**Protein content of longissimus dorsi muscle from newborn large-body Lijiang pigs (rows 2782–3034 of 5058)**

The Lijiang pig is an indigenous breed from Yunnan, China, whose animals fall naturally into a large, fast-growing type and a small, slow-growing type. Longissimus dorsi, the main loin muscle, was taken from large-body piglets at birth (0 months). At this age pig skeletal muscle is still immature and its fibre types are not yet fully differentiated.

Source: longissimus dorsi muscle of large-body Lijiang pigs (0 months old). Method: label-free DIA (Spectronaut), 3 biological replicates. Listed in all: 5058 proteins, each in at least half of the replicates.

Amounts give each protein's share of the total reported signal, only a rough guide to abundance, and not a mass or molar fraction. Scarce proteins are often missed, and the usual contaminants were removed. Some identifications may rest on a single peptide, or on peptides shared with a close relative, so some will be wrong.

symbol,protein name,amount (ppm)
SFXN3,sideroflexin 3,24
B3GAT3,"beta-1,3-glucuronyltransferase 3",24
GLB1,galactosidase beta 1,24
PTRH2,peptidyl-tRNA hydrolase 2,24
DIS3,"DIS3 homolog, exosome endoribonuclease and 3'-5' exoribonuclease",24
PFKFB2,"6-phosphofructo-2-kinase/fructose-2,6-biphosphatase 2",24
MAP2K4,mitogen-activated protein kinase kinase 4,24
DDX42,DEAD-box helicase 42,24
FAM114A2,family with sequence similarity 114 member A2,24
CBR4,carbonyl reductase 4,24
NUBP1,"NUBP iron-sulfur cluster assembly factor 1, cytosolic",24
BCAS2,BCAS2 pre-mRNA processing factor,24
FKBP7,FKBP prolyl isomerase 7,24
CALCOCO2,calcium binding and coiled-coil domain 2,24
UQCC3,ubiquinol-cytochrome c reductase complex assembly factor 3,24
MYO1B,myosin IB,24
NOP10,NOP10 ribonucleoprotein,24
PTGR1,prostaglandin reductase 1,24
MAGT1,magnesium transporter 1,24
ABCF3,ATP binding cassette subfamily F member 3,24
LPCAT3,lysophosphatidylcholine acyltransferase 3,24
ENSSSCP00000036105.3,,24
MOCS3,Adenylyltransferase and sulfurtransferase MOCS3,24
BCCIP,BRCA2 and CDKN1A interacting protein,24
ENSSSCP00000035829.1,adenylate kinase 4,24
TOMM40L,translocase of outer mitochondrial membrane 40 like,24
PBLD,phenazine biosynthesis like protein domain containing,24
POLR2B,RNA polymerase II subunit B,24
DERL1,derlin 1,24
FILIP1,filamin A interacting protein 1,24
GRWD1,glutamate rich WD repeat containing 1,24
MRPL37,mitochondrial ribosomal protein L37,24
ENSSSCP00000068465.2,,24
TIMM21,translocase of inner mitochondrial membrane 21,24
NFIA,nuclear factor I A,24
EPN3,epsin 3,24
USP39,ubiquitin specific peptidase 39,24
P3H1,prolyl 3-hydroxylase 1,24
CHMP1A,charged multivesicular body protein 1A,24
PADI2,peptidyl arginine deiminase 2,24
SELENOM,selenoprotein M,24
MTURN,"maturin, neural progenitor differentiation regulator homolog",24
RBM22,RNA binding motif protein 22,24
RNF31,ring finger protein 31,24
GPX3,glutathione peroxidase 3,24
SERPINA5,serpin family A member 5,24
ENSSSCP00000004409.4,,24
L3HYPDH,trans-L-3-hydroxyproline dehydratase,24
DNM1,dynamin 1,24
SKIC2,Ski2 like RNA helicase,24
CDIPT,CDP-diacylglycerol--inositol 3-phosphatidyltransferase,24
CARS2,"cysteinyl-tRNA synthetase 2, mitochondrial",24
C4orf54,chromosome 4 open reading frame 54,24
ENSSSCP00000061703.1,,24
GPCPD1,glycerophosphocholine phosphodiesterase 1,24
TNIK,TRAF2 and NCK interacting kinase,24
CCDC88C,coiled-coil domain containing 88C,24
NUDT14,nudix hydrolase 14,24
MAGED1,Melanoma-associated antigen D1,24
NAA20,"N-alpha-acetyltransferase 20, NatB catalytic subunit",24
FREM2,FRAS1 related extracellular matrix 2,24
MSRA,methionine sulfoxide reductase A,24
EEFSEC,"eukaryotic elongation factor, selenocysteine-tRNA specific",24
SRP9,signal recognition particle 9,24
COPG2,COPI coat complex subunit gamma 2,23
NRF1,nuclear respiratory factor 1,23
MRPL15,mitochondrial ribosomal protein L15,23
ARMC8,armadillo repeat containing 8,23
MTM1,myotubularin 1,23
LYRM9,LYR motif containing 9,23
NUP98,nucleoporin 98 and 96,23
SMU1,SMU1 DNA replication regulator and spliceosomal factor,23
TAP2,"transporter 2, ATP binding cassette subfamily B member",23
HEBP1,Heme-binding protein 1,23
GASK1B,golgi associated kinase 1B,23
HOMER2,homer scaffold protein 2,23
MIX23,mitochondrial matrix import factor 23,23
MTARC2,mitochondrial amidoxime reducing component 2,23
ENSSSCP00000053575.3,,23
PIGU,phosphatidylinositol glycan anchor biosynthesis class U,23
NUDT2,Bis(5'-nucleosyl)-tetraphosphatase [asymmetrical],23
HECTD1,HECT domain E3 ubiquitin protein ligase 1,23
CTNNBL1,catenin beta like 1,23
YTHDF3,YTH N6-methyladenosine RNA binding protein 3,23
MICAL1,"microtubule associated monooxygenase, calponin and LIM domain containing 1",23
DAP3,death associated protein 3,23
SMARCC2,"SWI/SNF related, matrix associated, actin dependent regulator of chromatin subfamily c member 2",23
MLF1,myeloid leukemia factor 1,23
CDC42EP4,CDC42 effector protein 4,23
ARIH1,ariadne RBR E3 ubiquitin protein ligase 1,23
DHTKD1,dehydrogenase E1 and transketolase domain containing 1,23
XRCC6,X-ray repair cross complementing 6,23
HBS1L,HBS1 like translational GTPase,23
ATP2B2,ATPase plasma membrane Ca2+ transporting 2,23
AP3B1,adaptor related protein complex 3 subunit beta 1,23
ENSSSCP00000064440.1,phosphomannomutase 2,23
CKAP5,cytoskeleton associated protein 5,23
YIF1B,"Yip1 interacting factor homolog B, membrane trafficking protein",23
AGK,acylglycerol kinase,23
ENSSSCP00000027781.3,immunoglobulin like and fibronectin type III domain containing 1,23
UBE2Z,ubiquitin conjugating enzyme E2 Z,23
PLEKHO2,pleckstrin homology domain containing O2,23
CEBPD,CCAAT enhancer binding protein delta,23
CCDC97,coiled-coil domain containing 97,23
UROD,uroporphyrinogen decarboxylase,23
SORBS3,sorbin and SH3 domain containing 3,23
PPFIBP1,PPFIA binding protein 1,23
TIMM10B,translocase of inner mitochondrial membrane 10B,23
MRPS5,mitochondrial ribosomal protein S5,23
TTC4,tetratricopeptide repeat domain 4,23
ENSSSCP00000071117.2,,23
PRPF31,pre-mRNA processing factor 31,23
TNPO3,transportin 3,23
ENSSSCP00000043163.3,,23
TRNT1,tRNA nucleotidyl transferase 1,23
CTF1,cardiotrophin 1,23
STRIP2,striatin interacting protein 2,23
CCDC47,coiled-coil domain containing 47,23
TMCO1,Calcium load-activated calcium channel,23
TBC1D1,TBC1 domain family member 1,23
LHPP,phospholysine phosphohistidine inorganic pyrophosphate phosphatase,23
ENSSSCP00000036496.1,proteasome assembly chaperone 2,23
SMAD4,Mothers against decapentaplegic homolog 4,23
HDDC3,HD domain containing 3,23
FAM3C,FAM3 metabolism regulating signaling molecule C,23
SDR39U1,short chain dehydrogenase/reductase family 39U member 1,23
CSNK2B,Casein kinase II subunit beta,23
TCERG1,transcription elongation regulator 1,23
IGFBP6,insulin like growth factor binding protein 6,23
NELFCD,negative elongation factor complex member C/D,22
PPP2R3A,protein phosphatase 2 regulatory subunit B''alpha,22
PTK2,protein tyrosine kinase 2,22
PDK1,pyruvate dehydrogenase kinase 1,22
ENSSSCP00000015495.4,,22
LSM12,LSM12 homolog,22
PPP2R5D,protein phosphatase 2 regulatory subunit B'delta,22
ACSS3,acyl-CoA synthetase short chain family member 3,22
ST3GAL1,"ST3 beta-galactoside alpha-2,3-sialyltransferase 1",22
TINAGL1,tubulointerstitial nephritis antigen like 1,22
TES,Testin,22
GSS,glutathione synthetase,22
LPL,lipoprotein lipase,22
PTGS1,prostaglandin-endoperoxide synthase 1,22
SPRYD4,SPRY domain containing 4,22
DPY30,dpy-30 histone methyltransferase complex regulatory subunit,22
CD2AP,CD2 associated protein,22
TAPT1,transmembrane anterior posterior transformation 1,22
LZTFL1,leucine zipper transcription factor like 1,22
ENSSSCP00000007188.4,CD58 molecule,22
ARPC1B,actin related protein 2/3 complex subunit 1B,22
HOMER3,homer scaffold protein 3,22
TECRL,"trans-2,3-enoyl-CoA reductase like",22
BORCS5,BLOC-1 related complex subunit 5,22
RWDD1,RWD domain containing 1,22
TOMM7,Mitochondrial import receptor subunit TOM7 homolog,22
COX15,cytochrome c oxidase assembly homolog COX15,22
EFEMP2,EGF containing fibulin extracellular matrix protein 2,22
SAP18,Sin3A associated protein 18,22
ERAP1,endoplasmic reticulum aminopeptidase 1,22
MAGOH,"mago homolog, exon junction complex subunit",22
NDEL1,nudE neurodevelopment protein 1 like 1,22
OTUD6B,OTU deubiquitinase 6B,22
COX6A1,cytochrome c oxidase subunit 6A1,22
CYFIP1,cytoplasmic FMR1 interacting protein 1,22
DPM1,Dolichol-phosphate mannosyltransferase subunit 1,22
ABCC9,ATP binding cassette subfamily C member 9,22
EPB41L3,erythrocyte membrane protein band 4.1 like 3,22
USP28,ubiquitin specific peptidase 28,22
DERA,deoxyribose-phosphate aldolase,22
SCPEP1,serine carboxypeptidase 1,22
ITGA5,integrin subunit alpha 5,22
MAPK8IP3,mitogen-activated protein kinase 8 interacting protein 3,22
TRAPPC4,trafficking protein particle complex subunit 4,22
TRMT2A,tRNA methyltransferase 2 homolog A,22
TFEB,transcription factor EB,22
VPS16,VPS16 core subunit of CORVET and HOPS complexes,22
DDX19B,DEAD-box helicase 19B,22
F13A1,coagulation factor XIII A chain,22
IGFBP2,Insulin-like growth factor-binding protein 2,22
CREG1,cellular repressor of E1A stimulateds 1,22
SPCS3,signal peptidase complex subunit 3,22
COMMD3,COMM domain containing 3,22
BAG1,BAG cochaperone 1,22
THBS2,thrombospondin 2,22
MRPL43,mitochondrial ribosomal protein L43,22
ENSSSCP00000004101.3,serine and arginine rich splicing factor 11,22
VPS4B,vacuolar protein sorting 4 homolog B,22
FHIT,fragile histidine triad diadenosine triphosphatase,22
MRPS18B,Small ribosomal subunit protein mS40,22
ENSSSCP00000019021.3,,22
BCKDHB,branched chain keto acid dehydrogenase E1 subunit beta,22
IGHM,immunoglobulin heavy constant mu,22
ARMC1,armadillo repeat containing 1,22
ENSSSCP00000047252.1,,22
TBC1D15,TBC1 domain family member 15,22
PRKAG2,protein kinase AMP-activated non-catalytic subunit gamma 2,22
EIF1B,Eukaryotic translation initiation factor 1b,22
RING1,ring finger protein 1,22
KCNE5,potassium voltage-gated channel subfamily E regulatory subunit 5,22
ENSSSCP00000023277.4,ladinin 1,22
KRTCAP2,keratinocyte associated protein 2,21
GADD45GIP1,GADD45G interacting protein 1,21
NCEH1,neutral cholesterol ester hydrolase 1,21
THOC1,THO complex 1,21
ZC3HC1,zinc finger C3HC-type containing 1,21
EMC3,ER membrane protein complex subunit 3,21
NUDT19,nudix hydrolase 19,21
ATXN7L3B,ataxin 7 like 3B,21
PSME4,proteasome activator subunit 4,21
RAB4B,"RAB4B, member RAS onco family",21
RTF1,"RTF1 homolog, Paf1/RNA polymerase II complex component",21
NUP35,nucleoporin 35,21
ELAC2,elaC ribonuclease Z 2,21
ENSSSCP00000076224.1,,21
CD14,CD14 molecule,21
ABCB8,ATP binding cassette subfamily B member 8,21
RANGAP1,Ran GTPase activating protein 1,21
SAFB,scaffold attachment factor B,21
NCOR2,nuclear receptor corepressor 2,21
NEFH,neurofilament heavy chain,21
MRPL58,mitochondrial ribosomal protein L58,21
SRSF5,serine and arginine rich splicing factor 5,21
MMAB,metabolism of cobalamin associated B,21
PRDX4,peroxiredoxin 4,21
RIC8A,RIC8 guanine nucleotide exchange factor A,21
LRRC38,leucine rich repeat containing 38,21
VTI1B,vesicle transport through interaction with t-SNAREs 1B,21
CDC34,"cell division cycle 34, ubiqiutin conjugating enzyme",21
TRIM47,tripartite motif containing 47,21
VPS13C,vacuolar protein sorting 13 homolog C,21
RAB4A,"RAB4A, member RAS onco family",21
ECSIT,ECSIT signaling integrator,21
GGA1,"golgi associated, gamma adaptin ear containing, ARF binding protein 1",21
ENSSSCP00000040240.1,,21
DPYD,dihydropyrimidine dehydrogenase,21
SELENOT,selenoprotein T,21
NPM3,nucleophosmin/nucleoplasmin 3,21
SLC20A2,solute carrier family 20 member 2,21
COMMD2,COMM domain containing 2,21
PTDSS2,phosphatidylserine synthase 2,21
HCCS,holocytochrome c synthase,21
STARD7,StAR related lipid transfer domain containing 7,21
F8,MAGUK p55 scaffold protein 1,21
MRPL19,mitochondrial ribosomal protein L19,21
NDRG1,N-myc downstream regulated 1,21
NRCAM,neuronal cell adhesion molecule,21
UBE2H,ubiquitin conjugating enzyme E2 H,21
UBR3,ubiquitin protein ligase E3 component n-recognin 3,21
ERC1,ELKS/RAB6-interacting/CAST family member 1,21
DNLZ,DNL-type zinc finger,21
EDC4,enhancer of mRNA decapping 4,21
SETD3,"SET domain containing 3, actin histidine methyltransferase",21
ENSSSCP00000077787.1,,21